rplP Large ribosomal subunit protein uL16 in Francisella tularensis

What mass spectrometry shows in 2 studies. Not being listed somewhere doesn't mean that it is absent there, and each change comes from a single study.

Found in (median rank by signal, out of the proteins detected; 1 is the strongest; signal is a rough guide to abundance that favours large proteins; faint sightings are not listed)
- cultured cells: #46 of 1300 (1 study)

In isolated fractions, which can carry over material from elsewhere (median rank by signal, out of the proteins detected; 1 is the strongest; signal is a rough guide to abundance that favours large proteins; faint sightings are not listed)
- cultured cells, membranes: #17 of 1100 (1 study)

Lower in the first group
- membrane-enriched fraction of Francisella tularensis subsp. novicida U112 cultures; lpxD1 null mutant vs wild type, both at 18 °C: 1.6× (n=3)
- membrane-enriched fraction of Francisella tularensis subsp. novicida U112 cultures; lpxD1 null mutant vs wild type, both at 21 °C: 2.1× (n=3)
- membrane-enriched fraction of Francisella tularensis subsp. novicida U112 cultures; lpxD1 null mutant vs wild type, both at 25 °C: 1.8× (n=3)